## Danio rerio wdr81 WD repeat-containing protein 81

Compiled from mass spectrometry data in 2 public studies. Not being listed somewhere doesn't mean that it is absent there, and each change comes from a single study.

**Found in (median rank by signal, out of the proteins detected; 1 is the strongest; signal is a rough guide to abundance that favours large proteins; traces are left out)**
PAC2 cells; rank 4300 of 6400 (1 study)
embryo; rank 5200 of 7700 (1 study)

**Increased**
zebrafish PAC2 embryonic cell line cultured cells | day 14 (stationary phase) vs day 8 (exponential phase) | 1.5× (n=4)